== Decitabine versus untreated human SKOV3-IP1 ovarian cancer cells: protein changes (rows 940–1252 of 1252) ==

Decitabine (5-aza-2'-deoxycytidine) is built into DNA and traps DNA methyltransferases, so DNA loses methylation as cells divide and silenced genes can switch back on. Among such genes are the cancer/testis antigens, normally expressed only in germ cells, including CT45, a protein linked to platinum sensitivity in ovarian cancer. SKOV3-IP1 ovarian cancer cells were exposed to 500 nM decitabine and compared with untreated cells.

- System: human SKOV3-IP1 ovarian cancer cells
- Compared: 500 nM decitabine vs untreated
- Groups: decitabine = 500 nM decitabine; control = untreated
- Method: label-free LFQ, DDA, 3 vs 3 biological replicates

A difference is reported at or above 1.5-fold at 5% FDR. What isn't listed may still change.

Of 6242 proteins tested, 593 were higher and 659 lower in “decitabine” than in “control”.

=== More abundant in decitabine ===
Symbol	Protein name	Fold change
DMD	Dystrophin	1.6x
COLGALT1	Procollagen galactosyltransferase 1	1.6x
ZDHHC13	Palmitoyltransferase ZDHHC13	1.6x
AKAP8L	A-kinase anchor protein 8-like	1.6x
BAG3	BAG family molecular chaperone regulator 3	1.6x
UAP1	UDP-N-acetylhexosamine pyrophosphorylase	1.6x
KRT7	Keratin, type II cytoskeletal 7	1.6x
CUTA	Protein CutA	1.6x
RCN3	Reticulocalbin-3	1.6x
ZC3H18	Zinc finger CCCH domain-containing protein 18	1.6x
FUT8	Alpha-(1,6)-fucosyltransferase	1.6x
HMGA1	High mobility group protein HMG-I/HMG-Y	1.6x
CSRP1	Cysteine and glycine-rich protein 1	1.6x
TMEM9/TMEM9B	Proton-transporting V-type ATPase complex assembly regulator TMEM9	1.6x
SNX18	Sorting nexin-18	1.6x
GSN	Gelsolin	1.6x
ATP5ME	ATP synthase F(0) complex subunit e, mitochondrial	1.6x
SPATS2	Spermatogenesis-associated serine-rich protein 2	1.6x
WDR77	Methylosome protein WDR77	1.6x
FNDC3B	Fibronectin type III domain-containing protein 3B	1.6x
CHCHD4	Mitochondrial intermembrane space import and assembly protein 40	1.6x
ZC3H11A	Zinc finger CCCH domain-containing protein 11A	1.6x
VAMP3	Vesicle-associated membrane protein 3	1.6x
FAM210A	Protein FAM210A	1.6x
FAM114A1	Protein NOXP20	1.6x
KLC3	Kinesin light chain 3	1.6x
LAMB3	Laminin subunit beta-3	1.6x
SPECC1L	Cytospin-A	1.6x
PPP1R13L	RelA-associated inhibitor	1.6x
XIAP	E3 ubiquitin-protein ligase XIAP	1.6x
H1-10	Histone H1.10	1.6x
TDRD7	Tudor domain-containing protein 7	1.6x
CARS1	Cysteine--tRNA ligase, cytoplasmic	1.6x
IWS1	Protein IWS1 homolog	1.6x
CNOT10	CCR4-NOT transcription complex subunit 10	1.6x
BASP1	Brain acid soluble protein 1	1.6x
NHERF1	Na(+)/H(+) exchange regulatory cofactor NHE-RF1	1.6x
OPTN	Optineurin	1.6x
NASP	Nuclear autoantigenic sperm protein	1.6x
TTF2	Transcription termination factor 2	1.6x
KEAP1	Kelch-like ECH-associated protein 1	1.6x
SGTB	Small glutamine-rich tetratricopeptide repeat-containing protein beta	1.6x
MTPN	Myotrophin	1.6x
TRMT1L	tRNA (guanine(27)-N(2))-dimethyltransferase	1.6x
TAF10	Transcription initiation factor TFIID subunit 10	1.6x
PLBD2	Putative phospholipase B-like 2	1.6x
CHCHD2/CHCHD2P9	Coiled-coil-helix-coiled-coil-helix domain-containing protein 2	1.6x
IFI35	Interferon-induced 35 kDa protein	1.6x
TAX1BP3	Tax1-binding protein 3	1.6x
SAMHD1	Deoxynucleoside triphosphate triphosphohydrolase SAMHD1	1.6x
DOCK5	Dedicator of cytokinesis protein 5	1.6x
CASC3	Protein CASC3	1.6x
PLEKHA5	Pleckstrin homology domain-containing family A member 5	1.6x
LUZP1	Leucine zipper protein 1	1.6x
PTRHD1	Putative peptidyl-tRNA hydrolase PTRHD1	1.6x
ADRM1	Proteasomal ubiquitin receptor ADRM1	1.6x
CROCC	Rootletin	1.6x
SBDS	Ribosome maturation protein SBDS	1.6x
WDR6	tRNA (34-2'-O)-methyltransferase regulator WDR6	1.6x
CYP20A1	Cytochrome P450 20A1	1.6x
FLNB	Filamin-B	1.6x
MICAL1	[F-actin]-monooxygenase MICAL1	1.6x
RNGTT	mRNA-capping enzyme	1.6x
TPD52	Tumor protein D52	1.6x
HSPA2	Heat shock-related 70 kDa protein 2	1.6x
ZNF598	E3 ubiquitin-protein ligase ZNF598	1.6x
ADI1	Acireductone dioxygenase	1.6x
TXNDC9	Thioredoxin domain-containing protein 9	1.6x
DENR	Density-regulated protein	1.6x
VASP	Vasodilator-stimulated phosphoprotein	1.6x
SNX6	Sorting nexin-6	1.6x
PTMA	Prothymosin alpha	1.6x
CREBBP	CREB-binding protein	1.6x
DNAJC2	DnaJ homolog subfamily C member 2	1.6x
VAMP7	Vesicle-associated membrane protein 7	1.6x
PPP1R2/PPP1R2B	Protein phosphatase inhibitor 2	1.6x
LIN54	Protein lin-54 homolog	1.6x
TOP2A	DNA topoisomerase 2-alpha	1.6x
SPAG9	C-Jun-amino-terminal kinase-interacting protein 4	1.6x
CAST	Calpastatin	1.5x
CNN2	Calponin-2	1.5x
DAZAP1	DAZ-associated protein 1	1.5x
RFX1	MHC class II regulatory factor RFX1	1.5x
DCTN5	Dynactin subunit 5	1.5x
ATXN2	Ataxin-2	1.5x
CDC27	Cell division cycle protein 27 homolog	1.5x
TXLNG	Gamma-taxilin	1.5x
SPCS1	Signal peptidase complex subunit 1	1.5x
IMUP	Immortalization up-regulated protein	1.5x
PDCL3	Phosducin-like protein 3	1.5x
KRT18	Keratin, type I cytoskeletal 18	1.5x
APOL2	Apolipoprotein L2	1.5x
ARGLU1	Arginine and glutamate-rich protein 1	1.5x
GOSR2	Golgi SNAP receptor complex member 2	1.5x
MTMR9	Myotubularin-related protein 9	1.5x
SEC24A	Protein transport protein Sec24A	1.5x
SPR	Sepiapterin reductase	1.5x
GDI1	Rab GDP dissociation inhibitor alpha	1.5x
ZRANB2	Zinc finger Ran-binding domain-containing protein 2	1.5x
HSPE1	10 kDa heat shock protein, mitochondrial	1.5x
NF1	Neurofibromin	1.5x
HTATIP2	Protein HTATIP2	1.5x
LOXL2	Lysyl oxidase homolog 2	1.5x
CTNNB1	Catenin beta-1	1.5x
SMARCA4	SWI/SNF-related matrix-associated actin-dependent regulator of chromatin subfamily A member 4	1.5x
UBA2	SUMO-activating enzyme subunit 2	1.5x
PDLIM5	PDZ and LIM domain protein 5	1.5x
STK24	Serine/threonine-protein kinase 24	1.5x
SNTB2	Beta-2-syntrophin	1.5x
COX17	Cytochrome c oxidase copper chaperone	1.5x
INCENP	Inner centromere protein	1.5x
ZC3HAV1	Zinc finger CCCH-type antiviral protein 1	1.5x
PRKCD	Protein kinase C delta type	1.5x
SUB1	Activated RNA polymerase II transcriptional coactivator p15	1.5x
MLEC	Malectin	1.5x
GFM1	Elongation factor G, mitochondrial	1.5x
PXN	Paxillin	1.5x
RBBP5	Retinoblastoma-binding protein 5	1.5x
PPP2R5C	Serine/threonine-protein phosphatase 2A 56 kDa regulatory subunit gamma isoform	1.5x
CCDC9B	Coiled-coil domain-containing protein 9B	1.5x

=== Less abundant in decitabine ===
Gene	Protein	Fold change
HEATR3	HEAT repeat-containing protein 3	1.8x
MRPL24	Large ribosomal subunit protein uL24m	1.8x
PMVK	Phosphomevalonate kinase	1.8x
ARF6	ADP-ribosylation factor 6	1.8x
NDUFA13	NADH dehydrogenase [ubiquinone] 1 alpha subcomplex subunit 13	1.8x
ALYREF	Aly/REF export factor	1.8x
CRYZL1	Quinone oxidoreductase-like protein 1	1.8x
RESF1	Retroelement silencing factor 1	1.8x
MRPL38	Large ribosomal subunit protein mL38	1.8x
CPNE2	Copine-2	1.8x
CBX1	Chromobox protein homolog 1	1.8x
PLPBP	Pyridoxal phosphate homeostasis protein	1.8x
COMMD7	COMM domain-containing protein 7	1.7x
SLC35A1	CMP-sialic acid transporter	1.7x
RAB13	Ras-related protein Rab-13	1.7x
LPCAT1	Lysophosphatidylcholine acyltransferase 1	1.7x
RPIA	Ribose-5-phosphate isomerase	1.7x
TELO2	Telomere length regulation protein TEL2 homolog	1.7x
FNTA	Protein farnesyltransferase/geranylgeranyltransferase type-1 subunit alpha	1.7x
CSNK2A1/CSNK2A3	Casein kinase II subunit alpha	1.7x
BANF1	Barrier-to-autointegration factor	1.7x
SNRPF	Small nuclear ribonucleoprotein F	1.7x
ESYT1	Extended synaptotagmin-1	1.7x
ANAPC5	Anaphase-promoting complex subunit 5	1.7x
ARSA	Arylsulfatase A	1.7x
LGALS3	Galectin-3	1.7x
PHKB	Phosphorylase b kinase regulatory subunit beta	1.7x
GMDS	GDP-mannose 4,6 dehydratase	1.7x
MRPL28	Large ribosomal subunit protein bL28m	1.7x
GPI	Glucose-6-phosphate isomerase	1.7x
S100A4	Protein S100-A4	1.7x
TXNDC12	Thioredoxin domain-containing protein 12	1.7x
SH3BP4	SH3 domain-binding protein 4	1.7x
PKP3	Plakophilin-3	1.7x
B3GLCT	Beta-1,3-glucosyltransferase	1.7x
HDHD3	Haloacid dehalogenase-like hydrolase domain-containing protein 3	1.7x
NDUFV1	NADH dehydrogenase [ubiquinone] flavoprotein 1, mitochondrial	1.7x
PRRC1	Protein PRRC1	1.7x
SFSWAP	Splicing factor, suppressor of white-apricot homolog	1.7x
IPO5	Importin-5	1.7x
GLRX5	Glutaredoxin-related protein 5, mitochondrial	1.7x
SCRN2	Secernin-2	1.7x
DDX17	Probable ATP-dependent RNA helicase DDX17	1.7x
PSMD5	26S proteasome non-ATPase regulatory subunit 5	1.7x
RPSA	Small ribosomal subunit protein uS2	1.7x
PIGK	GPI-anchor transamidase	1.7x
GNS	N-acetylglucosamine-6-sulfatase	1.7x
HMG20A	High mobility group protein 20A	1.7x
PEX3	Peroxisomal biogenesis factor 3	1.7x
ABCD3	ATP-binding cassette sub-family D member 3	1.7x
SRP9	Signal recognition particle 9 kDa protein	1.7x
MPST	3-mercaptopyruvate sulfurtransferase	1.7x
GAPDH	Glyceraldehyde-3-phosphate dehydrogenase	1.7x
MIX23	Protein MIX23	1.7x
DDHD2	Triacylglycerol hydrolase DDHD2	1.7x
CAB39	Calcium-binding protein 39	1.7x
UFSP2	Ufm1-specific protease 2	1.7x
RPS16	Small ribosomal subunit protein uS9	1.7x
UTP11	Probable U3 small nucleolar RNA-associated protein 11	1.7x
DNPH1	5-hydroxymethyl-dUMP N-hydrolase	1.7x
RPS27L	Ribosomal protein eS27-like	1.7x
ILVBL	2-hydroxyacyl-CoA lyase 2	1.7x
NIF3L1	NIF3-like protein 1	1.7x
CFL2	Cofilin-2	1.7x
WDR4	tRNA (guanine-N(7)-)-methyltransferase non-catalytic subunit WDR4	1.7x
ENDOG	Endonuclease G, mitochondrial	1.7x
THUMPD3	tRNA (guanine(6)-N(2))-methyltransferase THUMP3	1.7x
LANCL1	Glutathione S-transferase LANCL1	1.7x
FBLL1	RNA 2'-O-methyltransferase FBLL1	1.7x
GTPBP10	GTP-binding protein 10	1.7x
LSM8	U6 snRNA-associated Sm-like protein LSm8	1.6x
PAFAH1B2	Platelet-activating factor acetylhydrolase IB subunit alpha2	1.6x
RAF1	RAF proto-oncogene serine/threonine-protein kinase	1.6x
FAH	Fumarylacetoacetase	1.6x
TMED2	Transmembrane emp24 domain-containing protein 2	1.6x
ABCC1	Multidrug resistance-associated protein 1	1.6x
NUTF2	Nuclear transport factor 2	1.6x
ETFB	Electron transfer flavoprotein subunit beta	1.6x
VPS26A	Vacuolar protein sorting-associated protein 26A	1.6x
NDUFS3	NADH dehydrogenase [ubiquinone] iron-sulfur protein 3, mitochondrial	1.6x
NUBP2	Cytosolic Fe-S cluster assembly factor NUBP2	1.6x
NPM1	Nucleophosmin	1.6x
CDC42	Cell division control protein 42 homolog	1.6x
RPS20	Small ribosomal subunit protein uS10	1.6x
PTPN23	Tyrosine-protein phosphatase non-receptor type 23	1.6x
CDKN2AIPNL	CDKN2AIP N-terminal-like protein	1.6x
TASOR	Protein TASOR	1.6x
MEA1	Male-enhanced antigen 1	1.6x
CLTC	Clathrin heavy chain 1	1.6x
MFF	Mitochondrial fission factor	1.6x
XPO1	Exportin-1	1.6x
PSMF1	Proteasome inhibitor PI31 subunit	1.6x
RPL35	Large ribosomal subunit protein uL29	1.6x
FTO	Alpha-ketoglutarate-dependent dioxygenase FTO	1.6x
MAP2K2	Dual specificity mitogen-activated protein kinase kinase 2	1.6x
ALDH16A1	Aldehyde dehydrogenase family 16 member A1	1.6x
CFAP20	Cilia- and flagella-associated protein 20	1.6x
EXOC2	Exocyst complex component 2	1.6x
CCDC25	Coiled-coil domain-containing protein 25	1.6x
RPL3	Large ribosomal subunit protein uL3	1.6x
COIL	Coilin	1.6x
THOC6	THO complex subunit 6	1.6x
CIAO2B	Cytosolic iron-sulfur assembly component 2B	1.6x
MED20	Mediator of RNA polymerase II transcription subunit 20	1.6x
PIR	Pirin	1.6x
RAB11B/RAB11A	Ras-related protein Rab-11B	1.6x
NUP42	Nucleoporin NUP42	1.6x
PRIM1	DNA primase small subunit	1.6x
GSTP1	Glutathione S-transferase P	1.6x
IGFBP7	Insulin-like growth factor-binding protein 7	1.6x
TMED4	Transmembrane emp24 domain-containing protein 4	1.6x
NOL10	Nucleolar protein 10	1.6x
ISOC1	Isochorismatase domain-containing protein 1	1.6x
CCT6A	T-complex protein 1 subunit zeta	1.6x
RAP2B	Ras-related protein Rap-2b	1.6x
SCRIB	Protein scribble homolog	1.6x
MOSPD2	Motile sperm domain-containing protein 2	1.6x
GGH	Gamma-glutamyl hydrolase	1.6x
CUL7	Cullin-7	1.6x
PGAM1	Phosphoglycerate mutase 1	1.6x
ATP5PF	ATP synthase peripheral stalk subunit F6, mitochondrial	1.6x
ECHS1	Enoyl-CoA hydratase, mitochondrial	1.6x
TSR1	Pre-rRNA-processing protein TSR1 homolog	1.6x
PGLS	6-phosphogluconolactonase	1.6x
SSRP1	FACT complex subunit SSRP1	1.6x
NUP155	Nuclear pore complex protein Nup155	1.6x
CYB5R3	NADH-cytochrome b5 reductase 3	1.6x
LEMD2	LEM domain-containing protein 2	1.6x
ERGIC1	Endoplasmic reticulum-Golgi intermediate compartment protein 1	1.6x
HPRT1	Hypoxanthine-guanine phosphoribosyltransferase	1.6x
GTPBP1	GTP-binding protein 1	1.6x
PPP2CA	Serine/threonine-protein phosphatase 2A catalytic subunit alpha isoform	1.6x
RPL14	Large ribosomal subunit protein eL14	1.6x
PSMB7	Proteasome subunit beta type-7	1.6x
MSI2	RNA-binding protein Musashi homolog 2	1.6x
CCT2	T-complex protein 1 subunit beta	1.6x
CES2	Cocaine esterase	1.6x
AKR1B1	Aldo-keto reductase family 1 member B1	1.6x
RPL27	Large ribosomal subunit protein eL27	1.6x
MRI1	Methylthioribose-1-phosphate isomerase	1.6x
GAA	Lysosomal alpha-glucosidase	1.6x
DCTN2	Dynactin subunit 2	1.6x
PHF6	PHD finger protein 6	1.6x
ARPC4	Actin-related protein 2/3 complex subunit 4	1.6x
RBM12B	RNA-binding protein 12B	1.5x
RBM3	RNA-binding protein 3	1.5x
CTPS2	CTP synthase 2	1.5x
RPS6KA1	Ribosomal protein S6 kinase alpha-1	1.5x
CSNK2A2	Casein kinase II subunit alpha'	1.5x
CMBL	Carboxymethylenebutenolidase homolog	1.5x
NDRG3	Protein NDRG3	1.5x
NCK1	SH2/SH3 adapter protein NCK1	1.5x
PREPL	Prolyl endopeptidase-like	1.5x
QRSL1	Glutamyl-tRNA(Gln) amidotransferase subunit A, mitochondrial	1.5x
NIBAN1	Protein Niban 1	1.5x
HIKESHI	Protein Hikeshi	1.5x
PKM	Pyruvate kinase PKM	1.5x
POLD2	DNA polymerase delta subunit 2	1.5x
MRPL41	Large ribosomal subunit protein mL41	1.5x
MTR	Methionine synthase	1.5x
RPL15	Large ribosomal subunit protein eL15	1.5x
NUP160	Nuclear pore complex protein Nup160	1.5x
MOV10	Helicase MOV-10	1.5x
MT-CO2	Cytochrome c oxidase subunit 2	1.5x
PRIM2	DNA primase large subunit	1.5x
LIPA	Lysosomal acid lipase/cholesteryl ester hydrolase	1.5x
ATP5PB	ATP synthase peripheral stalk subunit b, mitochondrial	1.5x
XRCC6	X-ray repair cross-complementing protein 6	1.5x
UBE2V1	Ubiquitin-conjugating enzyme E2 variant 1	1.5x
PPIE	Peptidyl-prolyl cis-trans isomerase E	1.5x
ANP32A	Acidic leucine-rich nuclear phosphoprotein 32 family member A	1.5x
RTN3	Reticulon-3	1.5x
RCC2	Protein RCC2	1.5x
PSMB1	Proteasome subunit beta type-1	1.5x
PADI1	Protein-arginine deiminase type-1	1.5x
AAMDC	Mth938 domain-containing protein	1.5x
HDDC2	5'-deoxynucleotidase HDDC2	1.5x
DDX28	Probable ATP-dependent RNA helicase DDX28	1.5x
CHST14	Carbohydrate sulfotransferase 14	1.5x
UMPS	Uridine 5'-monophosphate synthase	1.5x
ABHD10	Palmitoyl-protein thioesterase ABHD10, mitochondrial	1.5x
TBL3	Transducin beta-like protein 3	1.5x
RPL27A	Large ribosomal subunit protein uL15	1.5x
COG2	Conserved oligomeric Golgi complex subunit 2	1.5x
RPS8	Small ribosomal subunit protein eS8	1.5x
NUP210	Nuclear pore membrane glycoprotein 210	1.5x
TPT1	Translationally-controlled tumor protein	1.5x
RPF2	Ribosome production factor 2 homolog	1.5x
DCAF7	DDB1- and CUL4-associated factor 7	1.5x
LRRC40	Leucine-rich repeat-containing protein 40	1.5x
MRPL9	Large ribosomal subunit protein bL9m	1.5x
PFDN1	Prefoldin subunit 1	1.5x
CAP2	Adenylyl cyclase-associated protein 2	1.5x